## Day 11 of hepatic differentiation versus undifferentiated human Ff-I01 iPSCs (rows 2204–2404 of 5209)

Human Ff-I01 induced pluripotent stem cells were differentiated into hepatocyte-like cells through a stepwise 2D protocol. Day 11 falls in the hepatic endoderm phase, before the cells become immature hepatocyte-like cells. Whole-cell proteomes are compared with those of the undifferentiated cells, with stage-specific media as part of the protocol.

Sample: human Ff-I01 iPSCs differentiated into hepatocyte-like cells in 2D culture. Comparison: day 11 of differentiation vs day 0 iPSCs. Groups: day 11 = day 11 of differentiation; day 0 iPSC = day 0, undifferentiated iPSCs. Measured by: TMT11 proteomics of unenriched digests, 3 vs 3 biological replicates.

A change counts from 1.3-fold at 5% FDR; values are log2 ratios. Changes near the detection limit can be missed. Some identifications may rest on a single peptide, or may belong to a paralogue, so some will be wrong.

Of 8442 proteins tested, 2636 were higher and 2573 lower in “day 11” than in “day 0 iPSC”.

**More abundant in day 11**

| Gene | Name | Log2 fold change | Replicates agreeing | q |
| --- | --- | --- | --- | --- |
| MATN2 | Matrilin-2 | +1.3 | 3/3 | 0.02 |
| STBD1 | Starch-binding domain-containing protein 1 | +1.3 | 3/3 | 0.002 |
| FDX1 | Adrenodoxin, mitochondrial | +1.3 | 3/3 | 0.002 |
| TOP1 | DNA topoisomerase 1 | +1.3 | 3/3 | 0.0001 |
| THEM6 | Protein THEM6 | +1.3 | 3/3 | 0.0008 |
| MGAT4B | Alpha-1,3-mannosyl-glycoprotein 4-beta-N-acetylglucosaminyltransferase B | +1.3 | 3/3 | 0.001 |
| LMNA | Prelamin-A/C | +1.3 | 3/3 | 0.003 |
| HTRA2 | Serine protease HTRA2, mitochondrial | +1.3 | 3/3 | 0.0003 |
| PCTP | Phosphatidylcholine transfer protein | +1.3 | 3/3 | 0.001 |
| THBS1 | Thrombospondin-1 | +1.3 | 3/3 | 0.0009 |
| KIF1C | Kinesin-like protein KIF1C | +1.3 | 3/3 | 0.0004 |
| CLPTM1 | Putative lipid scramblase CLPTM1 | +1.3 | 3/3 | 0.0002 |
| RBP2 | Retinol-binding protein 2 | +1.3 | 3/3 | 0.004 |
| TBC1D24 | TBC1 domain family member 24 | +1.3 | 3/3 | 0.0004 |
| ZDHHC7 | Palmitoyltransferase ZDHHC7 | +1.3 | 3/3 | 0.001 |
| RAP1B | Ras-related protein Rap-1b | +1.3 | 3/3 | 0.0003 |
| PISD | Phosphatidylserine decarboxylase proenzyme, mitochondrial | +1.3 | 3/3 | 0.001 |
| VMP1 | Vacuole membrane protein 1 | +1.3 | 3/3 | 0.0007 |
| TADA2B | Transcriptional adapter 2-beta | +1.3 | 3/3 | 0.0008 |
| LMAN2 | Vesicular integral-membrane protein VIP36 | +1.3 | 3/3 | 0.0001 |
| CTSD | Cathepsin D | +1.3 | 3/3 | 0.0001 |
| SLC9A1 | Sodium/hydrogen exchanger | +1.3 | 3/3 | 0.0005 |
| KDSR | 3-ketodihydrosphingosine reductase | +1.3 | 3/3 | 0.001 |
| FHIP2B | FHF complex subunit HOOK-interacting protein 2B | +1.3 | 3/3 | 0.0006 |
| NOMO2 | BOS complex subunit NOMO2 | +1.3 | 3/3 | 0.0002 |
| FYTTD1 | UAP56-interacting factor | +1.3 | 3/3 | 0.0002 |
| BCAT2 | Branched-chain-amino-acid aminotransferase, mitochondrial | +1.3 | 3/3 | 0.0003 |
| ABHD12 | Lysophosphatidylserine lipase ABHD12 | +1.3 | 3/3 | 0.0006 |
| B3GLCT | Beta-1,3-glucosyltransferase | +1.3 | 3/3 | 0.0004 |
| NOL4L | Nucleolar protein 4-like | +1.3 | 3/3 | 0.0003 |
| H3C1 | Histone H3.1 | +1.3 | 3/3 | 0.0003 |
| ARL8A | ADP-ribosylation factor-like protein 8A | +1.3 | 3/3 | 0.0001 |
| SIRT7 | NAD-dependent protein deacetylase sirtuin-7 | +1.3 | 3/3 | 0.005 |
| MBNL1 | Muscleblind-like protein 1 | +1.3 | 3/3 | 0.002 |
| TMEM87B | Transmembrane protein 87B | +1.3 | 3/3 | 0.0004 |
| ZNF174 | Zinc finger protein 174 | +1.3 | 3/3 | 0.002 |
| HEMK1 | MTRF1L release factor glutamine methyltransferase | +1.3 | 3/3 | 0.02 |
| H6PD | GDH/6PGL endoplasmic bifunctional protein | +1.3 | 3/3 | 0.0002 |
| CHCHD10 | Coiled-coil-helix-coiled-coil-helix domain-containing protein 10, mitochondrial | +1.3 | 2/2 | 0.02 |
| RXRA | Retinoic acid receptor RXR-alpha | +1.3 | 3/3 | 0.0002 |
| PLXNA1 | Plexin-A1 | +1.3 | 3/3 | 0.0002 |
| GALNT16 | Polypeptide N-acetylgalactosaminyltransferase 16 | +1.3 | 2/2 | 0.004 |
| ERVS71-1 | Endogenous retrovirus group S71 member 1 Env polyprotein | +1.3 | 3/3 | 0.01 |
| CADM4 | Cell adhesion molecule 4 | +1.3 | 3/3 | 0.001 |
| SQLE | Squalene monooxygenase | +1.3 | 3/3 | 0.001 |
| MFSD8 | Major facilitator superfamily domain-containing protein 8 | +1.3 | 3/3 | 0.001 |
| MTARC1 | Mitochondrial amidoxime-reducing component 1 | +1.3 | 3/3 | 0.0003 |
| SUN1 | SUN domain-containing protein 1 | +1.3 | 3/3 | 0.0004 |
| PGM1 | Phosphoglucomutase-1 | +1.3 | 3/3 | 0.0002 |
| AGPAT2 | 1-acyl-sn-glycerol-3-phosphate acyltransferase beta | +1.3 | 3/3 | 0.001 |
| POFUT2 | GDP-fucose protein O-fucosyltransferase 2 | +1.3 | 3/3 | 0.0002 |
| MPPE1 | Metallophosphoesterase 1 | +1.3 | 2/2 | 0.02 |
| UBE2J2 | Ubiquitin-conjugating enzyme E2 J2 | +1.3 | 3/3 | 0.0004 |
| MYO5B | Unconventional myosin-Vb | +1.3 | 3/3 | 0.006 |
| GLYCTK | Glycerate kinase | +1.3 | 3/3 | 0.004 |
| DGAT2 | Diacylglycerol O-acyltransferase 2 | +1.3 | 3/3 | 0.02 |
| C5orf24 | UPF0461 protein C5orf24 | +1.3 | 3/3 | 0.001 |
| DNAJB14 | DnaJ homolog subfamily B member 14 | +1.3 | 3/3 | 0.001 |
| PICALM | Phosphatidylinositol-binding clathrin assembly protein | +1.3 | 3/3 | 0.0002 |
| STARD10 | PCTP-like protein | +1.3 | 3/3 | 0.004 |
| CD81 | Tetraspanin | +1.3 | 3/3 | 0.0007 |
| CRABP2 | Cellular retinoic acid-binding protein 2 | +1.3 | 3/3 | 0.006 |
| PTPRG | Receptor-type tyrosine-protein phosphatase gamma | +1.3 | 3/3 | 0.003 |
| STARD3NL | MLN64 N-terminal domain homolog | +1.3 | 3/3 | 0.003 |
| CANX | Calnexin | +1.3 | 3/3 | 0.0002 |
| NUCB2 | Nucleobindin-2 | +1.3 | 3/3 | 0.0002 |
| CASK | Peripheral plasma membrane protein CASK | +1.3 | 3/3 | 0.0001 |
| GNA11 | Guanine nucleotide-binding protein subunit alpha-11 | +1.3 | 3/3 | 0.001 |
| DHRS13 | Dehydrogenase/reductase SDR family member 13 | +1.3 | 3/3 | 0.001 |
| SRSF12 | Serine/arginine-rich splicing factor 12 | +1.3 | 3/3 | 0.0003 |
| ERCC6 | DNA excision repair protein ERCC-6 | +1.3 | 3/3 | 0.001 |
| STX5 | Syntaxin-5 | +1.3 | 3/3 | 0.0003 |
| AGXT2 | Alanine--glyoxylate aminotransferase 2, mitochondrial | +1.3 | 3/3 | 0.002 |
| VMA22 | Vacuolar ATPase assembly protein VMA22 | +1.3 | 3/3 | 0.0004 |
| NUCB1 | Nucleobindin-1 | +1.3 | 3/3 | 0.0005 |
| FKBP14 | Peptidyl-prolyl cis-trans isomerase FKBP14 | +1.3 | 3/3 | 0.0004 |
| SLC12A9 | Solute carrier family 12 member 9 | +1.3 | 3/3 | 0.0004 |
| MOSPD1 | Motile sperm domain-containing protein 1 | +1.3 | 3/3 | 0.01 |
| GUK1 | Guanylate kinase | +1.3 | 3/3 | 0.0005 |
| SLC25A3 | Solute carrier family 25 member 3 | +1.3 | 3/3 | 0.0002 |
| FOXK1 | Forkhead box protein K1 | +1.3 | 3/3 | 0.0003 |
| HSD3B7 | 3 beta-hydroxysteroid dehydrogenase type 7 | +1.3 | 3/3 | 0.003 |
| LMAN1 | Protein ERGIC-53 | +1.3 | 3/3 | 0.0001 |
| AKAP5 | A-kinase anchor protein 5 | +1.3 | 3/3 | 0.001 |
| ERN1 | Serine/threonine-protein kinase/endoribonuclease IRE1 | +1.3 | 3/3 | 0.01 |
| RAB25 | Ras-related protein Rab-25 | +1.3 | 3/3 | 0.0003 |
| CSF1 | Macrophage colony-stimulating factor 1 | +1.3 | 3/3 | 0.01 |
| TMTC4 | Protein O-mannosyl-transferase TMTC4 | +1.3 | 3/3 | 0.001 |
| PCDH10 | Protocadherin-10 | +1.3 | 3/3 | 0.006 |
| SRGAP1 | SLIT-ROBO Rho GTPase-activating protein 1 | +1.3 | 3/3 | 0.0008 |
| ZNF516 | Zinc finger protein 516 | +1.3 | 3/3 | 0.001 |
| EPB41L3 | Band 4.1-like protein 3 | +1.3 | 3/3 | 0.0002 |
| APMAP | Adipocyte plasma membrane-associated protein | +1.3 | 3/3 | 0.0002 |
| PRSS8 | Prostasin | +1.3 | 3/3 | 0.0005 |
| GORASP1 | Golgi reassembly-stacking protein 1 | +1.3 | 3/3 | 0.0008 |
| MFF | Mitochondrial fission factor | +1.3 | 3/3 | 0.0007 |
| PNPLA6 | Patatin-like phospholipase domain-containing protein 6 | +1.3 | 3/3 | 0.0003 |
| MCF2L2 | Probable guanine nucleotide exchange factor MCF2L2 | +1.3 | 3/3 | 0.02 |
| ARL8B | ADP-ribosylation factor-like protein 8B | +1.3 | 3/3 | 0.0003 |
| ZNF148 | Zinc finger protein 148 | +1.3 | 3/3 | 0.01 |

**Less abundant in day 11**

| Gene name | Protein name | Log2 fold change | Replicates agreeing | q |
| --- | --- | --- | --- | --- |
| C1orf174 | UPF0688 protein C1orf174 | -1.1 | 3/3 | 0.002 |
| FBH1 | F-box DNA helicase 1 | -1.1 | 2/2 | 0.03 |
| ARIH2 | E3 ubiquitin-protein ligase ARIH2 | -1.1 | 3/3 | 0.0009 |
| PANK3 | Pantothenate kinase 3 | -1.1 | 3/3 | 0.007 |
| CAPRIN1 | Caprin-1 | -1.1 | 3/3 | 0.0002 |
| MAPK10 | Mitogen-activated protein kinase 10 | -1.1 | 3/3 | 0.003 |
| GMIP | GEM-interacting protein | -1.1 | 2/2 | 0.02 |
| DNAJC7 | DnaJ homolog subfamily C member 7 | -1.1 | 3/3 | 0.0003 |
| KIF5C | Kinesin heavy chain isoform 5C | -1.1 | 3/3 | 0.001 |
| TSTD1 | Thiosulfate:glutathione sulfurtransferase | -1.1 | 3/3 | 0.001 |
| NOSIP | Nitric oxide synthase-interacting protein | -1.1 | 3/3 | 0.0007 |
| PDCD2L | Programmed cell death protein 2-like | -1.1 | 3/3 | 0.0009 |
| PPID | Peptidyl-prolyl cis-trans isomerase D | -1.1 | 3/3 | 0.0003 |
| FBXO22 | F-box only protein 22 | -1.1 | 3/3 | 0.0008 |
| DNM3 | Dynamin-3 | -1.1 | 2/2 | 0.03 |
| EIF2D | Eukaryotic translation initiation factor 2D | -1.1 | 3/3 | 0.0005 |
| PTER | N-acetyltaurine hydrolase | -1.1 | 3/3 | 0.008 |
| PSMF1 | Proteasome inhibitor PI31 subunit | -1.1 | 3/3 | 0.0004 |
| GDAP1 | Ganglioside-induced differentiation-associated protein 1 | -1.1 | 3/3 | 0.0004 |
| PSME1 | Proteasome activator complex subunit 1 | -1.1 | 3/3 | 0.0008 |
| ARHGEF10 | Rho guanine nucleotide exchange factor 10 | -1.1 | 3/3 | 0.0008 |
| RAI14 | Ankycorbin | -1.1 | 3/3 | 0.0003 |
| SMYD3 | Histone-lysine N-methyltransferase SMYD3 | -1.1 | 3/3 | 0.002 |
| COPS5 | COP9 signalosome complex subunit 5 | -1.1 | 3/3 | 0.002 |
| APIP | Methylthioribulose-1-phosphate dehydratase | -1.1 | 3/3 | 0.001 |
| OLA1 | Obg-like ATPase 1 | -1.1 | 3/3 | 0.0005 |
| METTL7A | Methyltransferase-like protein 7A | -1.1 | 3/3 | 0.002 |
| USP4 | Ubiquitin carboxyl-terminal hydrolase 4 | -1.1 | 3/3 | 0.0009 |
| ACP1 | Low molecular weight phosphotyrosine protein phosphatase | -1.1 | 3/3 | 0.0005 |
| GEMIN7 | Gem-associated protein 7 | -1.1 | 3/3 | 0.0006 |
| C11orf68 | UPF0696 protein C11orf68 | -1.1 | 3/3 | 0.003 |
| STIP1 | Stress-induced-phosphoprotein 1 | -1.1 | 3/3 | 0.0004 |
| PAAF1 | Proteasomal ATPase-associated factor 1 | -1.1 | 3/3 | 0.0004 |
| PGK1 | Phosphoglycerate kinase 1 | -1.1 | 3/3 | 0.001 |
| HAPSTR1 | HUWE1-associated protein modifying stress responses 1 | -1.1 | 3/3 | 0.005 |
| WEE1 | Wee1-like protein kinase | -1.1 | 3/3 | 0.003 |
| SETD6 | N-lysine methyltransferase SETD6 | -1.1 | 2/2 | 0.03 |
| XPO6 | Exportin-6 | -1.1 | 3/3 | 0.002 |
| MSH2 | DNA mismatch repair protein Msh2 | -1.1 | 3/3 | 0.0006 |
| BICD1 | Protein bicaudal D homolog 1 | -1.1 | 3/3 | 0.005 |
| MDH1 | Malate dehydrogenase, cytoplasmic | -1.1 | 3/3 | 0.0004 |
| DNAJC9 | DnaJ homolog subfamily C member 9 | -1.1 | 3/3 | 0.0006 |
| XPNPEP1 | Xaa-Pro aminopeptidase 1 | -1.1 | 3/3 | 0.0004 |
| RFC5 | Replication factor C subunit 5 | -1.1 | 3/3 | 0.0002 |
| WDR19 | WD repeat-containing protein 19 | -1.1 | 3/3 | 0.003 |
| PFDN6 | Prefoldin subunit 6 | -1.1 | 3/3 | 0.0005 |
| NARS1 | Asparagine--tRNA ligase, cytoplasmic | -1.1 | 3/3 | 0.0004 |
| ARL3 | ADP-ribosylation factor-like protein 3 | -1.1 | 3/3 | 0.0009 |
| EEF1A2 | Elongation factor 1-alpha 2 | -1.1 | 3/3 | 0.003 |
| STYX | Serine/threonine/tyrosine-interacting protein | -1.1 | 3/3 | 0.001 |
| YWHAH | 14-3-3 protein eta | -1.1 | 3/3 | 0.0004 |
| KYAT3 | Kynurenine--oxoglutarate transaminase 3 | -1.1 | 3/3 | 0.0002 |
| ANKRD16 | Ankyrin repeat domain-containing protein 16 | -1.1 | 2/2 | 0.04 |
| RPL15 | Large ribosomal subunit protein eL15 | -1.1 | 3/3 | 0.0004 |
| SRRM2 | Serine/arginine repetitive matrix protein 2 | -1.1 | 3/3 | 0.0002 |
| TIGAR | Fructose-2,6-bisphosphatase TIGAR | -1.1 | 3/3 | 0.0005 |
| MAP3K7 | Mitogen-activated protein kinase kinase kinase 7 | -1.1 | 3/3 | 0.0008 |
| TRMT11 | tRNA (guanine(10)-N2)-methyltransferase homolog | -1.1 | 3/3 | 0.0006 |
| WDR44 | WD repeat-containing protein 44 | -1.1 | 3/3 | 0.0006 |
| RIOK2 | Serine/threonine-protein kinase RIO2 | -1.1 | 3/3 | 0.0009 |
| CHMP2A | Charged multivesicular body protein 2a | -1.1 | 3/3 | 0.002 |
| TCEA1 | Transcription elongation factor A protein 1 | -1.1 | 3/3 | 0.0005 |
| DDX6 | Probable ATP-dependent RNA helicase DDX6 | -1.1 | 3/3 | 0.0006 |
| SLC7A6OS | Probable RNA polymerase II nuclear localization protein SLC7A6OS | -1.1 | 3/3 | 0.002 |
| PDAP1 | 28 kDa heat- and acid-stable phosphoprotein | -1.1 | 3/3 | 0.0004 |
| YWHAE | 14-3-3 protein epsilon | -1.1 | 3/3 | 0.0006 |
| SPAG5 | Sperm-associated antigen 5 | -1.1 | 3/3 | 0.001 |
| RAB3GAP2 | Rab3 GTPase-activating protein non-catalytic subunit | -1.1 | 3/3 | 0.0003 |
| MAPRE1 | Microtubule-associated protein RP/EB family member 1 | -1.1 | 3/3 | 0.0005 |
| UFC1 | Ubiquitin-fold modifier-conjugating enzyme 1 | -1.1 | 3/3 | 0.0004 |
| LCMT2 | tRNA wybutosine-synthesizing protein 4 | -1.1 | 3/3 | 0.02 |
| CENPU | Centromere protein U | -1.1 | 3/3 | 0.007 |
| KDM3A | Lysine-specific demethylase 3A | -1.1 | 3/3 | 0.0009 |
| APOC4-APOC2 | Apolipoprotein C-II | -1.1 | 2/2 | 0.008 |
| SURF2 | Surfeit locus protein 2 | -1.1 | 3/3 | 0.002 |
| PANK1 | Pantothenate kinase 1 | -1.1 | 3/3 | 0.002 |
| TUBA1B | Tubulin alpha-1B chain | -1.1 | 3/3 | 0.0008 |
| TTC39B | Tetratricopeptide repeat protein 39B | -1.1 | 3/3 | 0.007 |
| RFC4 | Replication factor C subunit 4 | -1.1 | 3/3 | 0.0004 |
| RNASEH2C | Ribonuclease H2 subunit C | -1.1 | 3/3 | 0.001 |
| CCT7 | T-complex protein 1 subunit eta | -1.1 | 3/3 | 0.0004 |
| PSIP1 | PC4 and SFRS1-interacting protein | -1.1 | 3/3 | 0.0004 |
| WRAP53 | Telomerase Cajal body protein 1 | -1.1 | 3/3 | 0.0009 |
| HBS1L | HBS1-like protein | -1.1 | 3/3 | 0.0004 |
| UBE2L3 | Ubiquitin-conjugating enzyme E2 L3 | -1.1 | 3/3 | 0.01 |
| BPGM | Bisphosphoglycerate mutase | -1.1 | 3/3 | 0.002 |
| SHANK2 | SH3 and multiple ankyrin repeat domains protein 2 | -1.1 | 3/3 | 0.003 |
| CMSS1 | Protein CMSS1 | -1.1 | 3/3 | 0.0003 |
| AGTPBP1 | Cytosolic carboxypeptidase 1 | -1.1 | 3/3 | 0.002 |
| TBCB | Tubulin-folding cofactor B | -1.1 | 3/3 | 0.001 |
| NFYB | Nuclear transcription factor Y subunit beta | -1.1 | 3/3 | 0.001 |
| TOR3A | Torsin-3A | -1.1 | 3/3 | 0.007 |
| HACL1 | 2-hydroxyacyl-CoA lyase 1 | -1.1 | 3/3 | 0.0003 |
| ACTC1 | Actin, alpha cardiac muscle 1 | -1.1 | 3/3 | 0.02 |
| EXO1 | Exonuclease 1 | -1.1 | 3/3 | 0.03 |
| ELP5 | Elongator complex protein 5 | -1.1 | 3/3 | 0.001 |
| RPA1 | Replication protein A 70 kDa DNA-binding subunit | -1.1 | 3/3 | 0.0007 |
| NPM1 | Nucleophosmin | -1.1 | 3/3 | 0.0005 |
| EXOSC9 | Exosome complex component RRP45 | -1.1 | 3/3 | 0.0003 |
| UBE2Z | Ubiquitin-conjugating enzyme E2 Z | -1.1 | 3/3 | 0.002 |
| UBE2V2 | Ubiquitin-conjugating enzyme E2 variant 2 | -1.1 | 3/3 | 0.002 |